Title: SRM (Spermidine synthase), Homo sapiens (entries 1 to 267 of 1068)

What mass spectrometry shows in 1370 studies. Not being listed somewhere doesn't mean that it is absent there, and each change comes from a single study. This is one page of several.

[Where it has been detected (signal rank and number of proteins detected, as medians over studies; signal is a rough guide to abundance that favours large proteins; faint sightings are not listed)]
• VL-17A cells — rank 170 of 6100 (1 study)
• Flp-In 293 cells — rank 200 of 7700 (1 study)
• HEK293 Flp-In cells — rank 220 of 8400 (1 study)
• cholangiocytes — rank 200 of 7500 (1 study)
• exocrine pancreas — rank 190 of 5800 (2 studies)
• LP-1 cells — rank 240 of 8100 (1 study)
• MFM223 and MDA-MB-231 cells — rank 240 of 6900 (1 study)
• OPM-2 cells — rank 280 of 8100 (1 study)
• lymphoma cell lines — rank 360 of 9100 (1 study)
• articular chondrocytes — rank 330 of 7200 (1 study)
• mammary epithelial and breast cancer cell lines — rank 270 of 4300 (1 study)
• H441 cells — rank 370 of 7700 (2 studies, 310 to 430)
• OVSAHO cells — rank 300 of 5000 (1 study)
• trophectoderm-like cells — rank 410 of 8600 (1 study)
• SCaBER cells — rank 330 of 5400 (1 study)
• IMR-90 cells — rank 390 of 7500 (1 study)
• ES-2 cells — rank 320 of 4800 (1 study)
• blastocyst — rank 350 of 5800 (1 study)
• QBI-293 cells — rank 390 of 7000 (1 study)
• NCH82 cells — rank 240 of 2600 (1 study)
• H1299 cells — rank 430 of 7300 (3 studies, 240 to 4400)
• LM3 cells — rank 370 of 5300 (1 study)
• OV81.2 cells — rank 430 of 7200 (1 study)
• gingival fibroblasts (Homo sapiens with Human alphaherpesvirus 1) — rank 370 of 5200 (1 study)
• SK-N-BE(2)-C cells — rank 360 of 4700 (1 study)
• HMy2.C1R cells — rank 460 of 7700 (1 study)
• AC16 cells — rank 430 of 6500 (2 studies, 310 to 550)
• hTERT RPE-1 cells — rank 460 of 7100 (3 studies, 400 to 1400)
• MEG-01 cells — rank 460 of 7300 (2 studies, 140 to 790)
• dental pulp stem cells — rank 360 of 4400 (1 study)
• PC-3 and PC-3M cells — rank 280 of 2600 (1 study)
• SK-MEL-28 cells — rank 460 of 7000 (2 studies, 360 to 570)
• K562 cells — rank 430 of 5900 (23 studies, middle half 370 to 800)
• T-REx-293 cells — rank 470 of 7100 (2 studies, 360 to 580)
• KM12C cells — rank 460 of 6800 (1 study)
• NCI-H660 cells — rank 560 of 9500 (1 study)
• A2780 cells — rank 450 of 6100 (4 studies, 340 to 760)
• cultured adipocytes — rank 450 of 6000 (1 study)
• SK-MEL-2 cells — rank 480 of 6600 (1 study)
• cultured cancer cells — rank 540 of 8300 (1 study)
• 1321N1 cells — rank 620 of 11000 (1 study)
• BLM cells — rank 520 of 7700 (1 study)
• KM12SM cells — rank 490 of 6700 (1 study)
• Ewing sarcoma cells — rank 520 of 7300 (1 study)
• RPMI-8226 cells — rank 420 of 4900 (3 studies, 240 to 1100)
• BJ-5ta cells — rank 500 of 6400 (1 study)
• epithelial cells — rank 330 of 2900 (1 study)
• brain endothelial cells — rank 580 of 8500 (1 study)
• IGROV1 cells — rank 450 of 5200 (1 study)
• neural stem cells — rank 580 of 8400 (2 studies, 480 to 680)
• 2-cell embryo — rank 510 of 6100 (1 study)
• cardiac endothelial cells — rank 600 of 8400 (1 study)
• AGS cells — rank 480 of 5300 (3 studies, 470 to 680)
• tumor pericytes — rank 500 of 5600 (1 study)
• endothelial colony forming cells — rank 610 of 8300 (1 study)
• HAP1 cells — rank 570 of 7000 (12 studies, middle half 450 to 740)
• pluripotent stem cells — rank 510 of 5600 (1 study)
• liver endothelial cells — rank 630 of 8400 (1 study)
• MV4-11 cells — rank 540 of 6300 (6 studies, 190 to 880)
• choroid plexus organoids — rank 540 of 6300 (1 study)
• EA.hy926 cells — rank 620 of 7900 (2 studies, 560 to 670)
• HL-60 cells — rank 470 of 4600 (6 studies, 170 to 800)
• striatum — rank 200 of 840 (1 study)
• Mono-Mac-6 cells — rank 540 of 6000 (1 study)
• iPSC-derived endothelial cells — rank 580 of 6700 (1 study)
• A375 cells — rank 540 of 5600 (16 studies, middle half 430 to 680)
• HEK293T cells — rank 520 of 5200 (47 studies, middle half 320 to 850)
• LUHMES cells — rank 490 of 4700 (2 studies, 340 to 640)
• germinal vesicle oocytes — rank 560 of 6000 (1 study)
• EGI-1 cells — rank 550 of 5800 (1 study)
• RD cells — rank 630 of 7700 (2 studies, 300 to 970)
• BT-474 cells — rank 550 of 5800 (4 studies, 440 to 1900)
• Ramos cells — rank 490 of 4500 (5 studies, 330 to 580)
• MM6 cells — rank 560 of 5900 (1 study)
• MOLM-13 cells — rank 510 of 4800 (4 studies, 170 to 1400)
• lung endothelial cells — rank 680 of 8500 (1 study)
• KURAMOCHI cells — rank 520 of 5100 (1 study)
• HD-MB03 cells — rank 480 of 4300 (2 studies, 380 to 590)
• bone marrow mesenchymal progenitor cells — rank 430 of 3500 (1 study)
• SET-2 cells — rank 570 of 5900 (1 study)
• cancer-associated fibroblasts — rank 610 of 6700 (2 studies, 290 to 930)
• HEK293 cells — rank 550 of 5500 (52 studies, middle half 400 to 860)
• trigeminal ganglion — rank 360 of 2300 (1 study)
• blood outgrowth endothelial cells — rank 680 of 8300 (1 study)
• ME-1 cells — rank 570 of 5800 (1 study)
• colon cancer cells — rank 590 of 6100 (1 study)
• dorsal subventricular zone — rank 210 of 770 (1 study)
• UT-7 cells — rank 590 of 5900 (1 study)
• OECM-1 cells — rank 630 of 6700 (1 study)
• CHP-212 cells — rank 340 of 1900 (1 study)
• cardiac fibroblasts — rank 440 of 3200 (2 studies, 270 to 610)
• EOL-1 cells — rank 600 of 5900 (1 study)
• kidney endothelial cells — rank 730 of 8500 (1 study)
• skin organoid epidermis — rank 670 of 7100 (1 study)
• BEAS-2B cells — rank 570 of 5100 (2 studies, 320 to 820)
• HEK293A cells — rank 530 of 4400 (1 study)
• NIH:OVCAR-3 cells — rank 570 of 4900 (1 study)
• HUVEC-CS cells — rank 620 of 5900 (1 study)
• brain microvascular endothelial cells — rank 570 of 4900 (5 studies, 530 to 1200)
• medulloblastoma tumor — rank 740 of 8300 (1 study)
• HUVEC — rank 640 of 6300 (6 studies, 470 to 1300)
• RS4;11 cells — rank 620 of 5800 (1 study)
• LPS141 cells — rank 670 of 6600 (1 study)
• MM.1S cells — rank 620 of 5600 (8 studies, middle half 450 to 920)
• iPSC-derived cardiomyocyte differentiation culture — rank 540 of 4400 (1 study)
• OCI-AML3 cells — rank 540 of 4300 (3 studies, 490 to 800)
• HEL cells — rank 610 of 5500 (1 study)
• limbal epithelial stem cells — rank 530 of 4100 (1 study)
• SW1463 cells — rank 770 of 8600 (1 study)
• iPSC-derived midbrain dopaminergic neurons — rank 680 of 6800 (2 studies, 630 to 730)
• HT-29 cells — rank 730 of 7500 (5 studies, 390 to 2200)
• Kasumi-1 cells — rank 560 of 4500 (3 studies, 380 to 590)
• Huh1 cells — rank 650 of 5900 (2 studies, 340 to 950)
• bone marrow stromal cells — rank 450 of 2800 (2 studies, 230 to 670)
• Jurkat cells — rank 650 of 5900 (18 studies, middle half 550 to 840)
• umbilical vein endothelial cells — rank 620 of 5400 (5 studies, 430 to 1200)
• HCT-15 cells — rank 660 of 5900 (2 studies, 320 to 990)
• Panc-1 cells — rank 640 of 5600 (8 studies, middle half 380 to 890)
• U-87 MG cells — rank 620 of 5200 (4 studies, 470 to 1600)
• A375R cells — rank 650 of 5600 (1 study)
• medulloblastoma — rank 760 of 7700 (2 studies, 720 to 800)
• THP-1 macrophages (Homo sapiens with Vaccinia virus) — rank 740 of 7200 (1 study)
• Patu-T cells — rank 460 of 2800 (1 study)
• HMC3 cells — rank 790 of 8100 (2 studies, 590 to 1000)
• H1792 cells — rank 480 of 2900 (1 study)
• U937 cells — rank 650 of 5400 (6 studies, 180 to 1600)
• Hs68 cells — rank 300 of 1200 (1 study)
• MDA-MB-415 cells — rank 570 of 4000 (1 study)
• patient-derived tumoroids — rank 730 of 6600 (1 study)
• 293T cells (Homo sapiens with Severe acute respiratory syndrome coronavirus 2) — rank 780 of 7600 (1 study)
• HEL92.1.7 cells — rank 680 of 5800 (1 study)
• NCI-H1975 cells — rank 670 of 5500 (2 studies, 640 to 700)
• lentoid bodies — rank 840 of 8700 (1 study)
• coronary artery smooth muscle cells — rank 540 of 3600 (2 studies, 530 to 550)
• PSN1 cells — rank 850 of 8900 (1 study)
• KG-1a cells — rank 700 of 6000 (1 study)
• MCF10A cells — rank 610 of 4500 (10 studies, middle half 510 to 890)
• diffuse intrinsic pontine glioma cells — rank 470 of 2600 (1 study)
• SW480 cells — rank 740 of 6500 (9 studies, middle half 680 to 1000)
• PC-3 cells — rank 700 of 5800 (10 studies, middle half 390 to 970)
• MO3.13 cells — rank 410 of 2000 (3 studies, 390 to 810)
• RPE1 cells — rank 510 of 3000 (5 studies, 390 to 710)
• skeletal muscle myotubes — rank 540 of 3400 (2 studies, 510 to 570)
• dentate gyrus — rank 650 of 4900 (1 study)
• MIA PaCa-2 cells — rank 660 of 5100 (13 studies, middle half 470 to 930)
• KG-1 cells — rank 720 of 6000 (1 study)
• Huh7 cells — rank 770 of 6900 (13 studies, middle half 560 to 1400)
• BT40 cells — rank 640 of 4600 (1 study)
• SD-1 cells — rank 710 of 5700 (1 study)
• olfactory neuroepithelial cells — rank 510 of 2900 (1 study)
• MelJuSo cells — rank 670 of 5000 (2 studies, 390 to 960)
• pancreatic stellate cells — rank 620 of 4200 (1 study)
• low-grade serous ovarian cancer cells — rank 550 of 3400 (1 study)
• SK-MEL-239 cells — rank 650 of 4700 (1 study)
• CaOV3 cells — rank 680 of 5000 (1 study)
• SW620 cells — rank 680 of 5000 (6 studies, 280 to 1200)
• Expi293F cells — rank 560 of 3400 (1 study)
• LNCaP cells — rank 680 of 5000 (8 studies, middle half 310 to 850)
• BE(2)-C cells — rank 720 of 5400 (2 studies, 540 to 890)
• HFF-1 cells — rank 670 of 4700 (4 studies, 490 to 970)
• JHOC-5 cells — rank 810 of 6900 (2 studies, 650 to 970)
• OCI cells — rank 530 of 2900 (1 study)
• lung adenocarcinoma cells — rank 750 of 5600 (3 studies, 440 to 1100)
• dermal fibroblasts — rank 730 of 5300 (10 studies, middle half 590 to 1300)
• subplate — rank 290 of 830 (1 study)
• SUM159PT cells — rank 740 of 5600 (6 studies, 310 to 1900)
• PLB-985 cells — rank 770 of 5900 (1 study)
• iPSC-derived astrocytes — rank 830 of 6800 (4 studies, 360 to 2300)
• CHLA-266 cells — rank 520 of 2700 (1 study)
• OCI-AML2 cells — rank 730 of 5200 (2 studies, 520 to 930)
• glioma stem cells — rank 840 of 7000 (3 studies, 590 to 1900)
• coronary artery endothelial cells — rank 630 of 3900 (4 studies, 140 to 1000)
• PL-21 cells — rank 770 of 5700 (1 study)
• melanoma — rank 870 of 7300 (3 studies, 310 to 2100)
• Huh7 cells (Homo sapiens with Zika virus) — rank 440 of 1800 (1 study)
• SKM-1 cells — rank 800 of 6000 (1 study)
• SW1990 cells — rank 860 of 7000 (1 study)
• JeKo-1 cells — rank 760 of 5500 (1 study)
• OCI-AML5 cells — rank 800 of 5900 (1 study)
• synovial fibroblasts — rank 800 of 6000 (1 study)
• stem cell-derived islets — rank 720 of 4700 (1 study)
• NCI-H929 cells — rank 960 of 8500 (1 study)
• induced pluripotent stem cells — rank 880 of 7000 (20 studies, middle half 760 to 1000)
• MD55A3 cells — rank 920 of 7700 (1 study)
• NCI-H1650 cells — rank 610 of 3300 (1 study)
• imBMEP-A cells — rank 630 of 3500 (1 study)
• HPNE cells — rank 750 of 4900 (1 study)
• Huh7 cells (Homo sapiens with Poliovirus) — rank 450 of 1800 (1 study)
• ML-2 cells — rank 820 of 5800 (1 study)
• iPSC-derived midbrain progenitor cells — rank 880 of 6700 (1 study)
• HT-1080 cells — rank 760 of 5000 (5 studies, 620 to 1000)
• SNU-387 cells — rank 860 of 6300 (2 studies, 570 to 1100)
• B-ALL cells — rank 460 of 1800 (1 study)
• SIG-M5 cells — rank 830 of 5800 (1 study)
• A549 cells (Homo sapiens with Influenza A virus) — rank 910 of 7100 (4 studies, 790 to 2100)
• H226 cells — rank 610 of 3100 (1 study)
• lymphoblastoid cells — rank 650 of 3600 (2 studies, 640 to 670)
• 451Lu cells — rank 690 of 4000 (1 study)
• placenta barrier model — rank 910 of 7000 (1 study)
• HBEC3-KT cells — rank 750 of 4600 (1 study)
• MRC-5 cells (Homo sapiens with Simian adenovirus Y25 with Severe acute respiratory syndrome coronavirus 2) — rank 840 of 5900 (1 study)
• trophoblast stem cells — rank 790 of 5200 (2 studies, 530 to 1100)
• SK-MEL-147 cells — rank 980 of 8000 (1 study)
• RKO cells — rank 800 of 5200 (9 studies, middle half 720 to 1600)
• NB4 cells — rank 780 of 4900 (2 studies, 680 to 870)
• A549 cells (Homo sapiens with Influenza B virus) — rank 810 of 5300 (1 study)
• H4 cells — rank 800 of 5100 (1 study)
• organotypic epidermis — rank 910 of 6700 (1 study)
• Flp-In T-REx 293 cells — rank 1000 of 8300 (1 study)
• brainstem — rank 710 of 4000 (1 study)
• hESC-derived organoids — rank 940 of 7200 (1 study)
• LS180 cells — rank 1200 of 11000 (1 study)
• UM-UC-3 cells — rank 720 of 4100 (2 studies, 600 to 840)
• 293T cells — rank 820 of 5400 (2 studies, 820 to 830)
• HepG2 cells — rank 860 of 5800 (21 studies, middle half 520 to 1100)
• peripheral blood leukocytes — rank 720 of 4100 (1 study)
• H4 neuroglioma cells — rank 670 of 3500 (1 study)
• WaGa cells (Homo sapiens with Merkel cell polyomavirus) — rank 730 of 4200 (1 study)
• HFFF-TERT fibroblasts (Homo sapiens with human cytomegalovirus) — rank 860 of 5800 (1 study)
• MUTZ-3 cells — rank 740 of 4200 (1 study)
• leukemic stem/progenitor cells — rank 1000 of 7800 (1 study)
• brown adipocytes — rank 630 of 3100 (1 study)
• cervical squamous cell carcinoma cells — rank 910 of 6300 (1 study)
• T24 cells — rank 760 of 4400 (4 studies, 420 to 1100)
• Merkel cell carcinoma xenograft tumor (Homo sapiens with Mus musculus) — rank 1200 of 11000 (1 study)
• BT-549 cells — rank 880 of 5900 (4 studies, 240 to 1700)
• KBM-7 cells — rank 1000 of 7500 (1 study)
• substantia nigra — rank 820 of 5000 (2 studies, 670 to 980)
• prostate cancer cells — rank 780 of 4500 (4 studies, 630 to 3200)
• ChiPS4 cells — rank 720 of 3900 (1 study)
• dermal lymphatic endothelial cells — rank 800 of 4600 (1 study)
• HMEC-1 cells — rank 680 of 3300 (1 study)
• iPSC-derived dopaminergic neurons — rank 1100 of 8800 (1 study)
• T cells — rank 740 of 3900 (6 studies, 250 to 1300)
• DU145 cells — rank 940 of 6200 (2 studies, 870 to 1000)
• AMO-1 cells — rank 750 of 3900 (2 studies, 590 to 900)
• neural progenitor cells — rank 900 of 5700 (5 studies, 580 to 1500)
• SK-N-BE(2) cells (Homo sapiens with Human alphaherpesvirus 3) — rank 890 of 5600 (1 study)
• A549 cells — rank 950 of 6300 (27 studies, middle half 630 to 1500)
• A673 cells — rank 930 of 5900 (2 studies, 710 to 1100)
• aortic endothelial cells — rank 940 of 6100 (2 studies, 580 to 1300)
• endothelial cells — rank 620 of 2700 (2 studies, 460 to 790)
• CCRF-CEM cells — rank 730 of 3600 (1 study)
• LN-229 cells — rank 650 of 2900 (1 study)
• mesenchymal stem cells — rank 960 of 6300 (3 studies, 440 to 3200)
• THP-1 cells (Homo sapiens with Semliki Forest virus) — rank 850 of 4900 (1 study)
• cerebellar cortex — rank 340 of 790 (1 study)
• skin tumor — rank 980 of 6500 (1 study)
• KGN cells — rank 780 of 4100 (3 studies, 690 to 1100)
• DLD-1 cells — rank 790 of 4200 (8 studies, middle half 750 to 880)
• WPMY-1 cells — rank 670 of 3100 (1 study)
• oocytes — rank 530 of 1900 (1 study)
• fibroblasts — rank 1000 of 6800 (5 studies, 320 to 1700)
• oral squamous cell carcinoma — rank 820 of 4600 (1 study)
• JJN-3 cells — rank 1100 of 8400 (1 study)
• cultured breast cell line — rank 1000 of 6900 (1 study)
• prostate tumor orthograft (Homo sapiens with Mus musculus) — rank 670 of 3000 (1 study)
• THP-1 cells — rank 820 of 4400 (20 studies, middle half 530 to 1100)
• naive pluripotent stem cells — rank 810 of 4300 (1 study)
• aortic valve — rank 770 of 3800 (1 study)
• NCI-H838 cells — rank 700 of 3100 (1 study)
• mobilized peripheral blood CD34+ cells — rank 1100 of 8300 (1 study)
• HFF-1 cells (Homo sapiens with Monkeypox virus) — rank 690 of 3000 (1 study)
• 22Rv1 cells — rank 890 of 5100 (9 studies, middle half 540 to 1200)
• trophectoderm stem cells — rank 680 of 3000 (1 study)
• MCF7 cells — rank 810 of 4200 (36 studies, middle half 580 to 1000)
• bone marrow mesenchymal stromal cells — rank 880 of 4800 (2 studies, 840 to 910)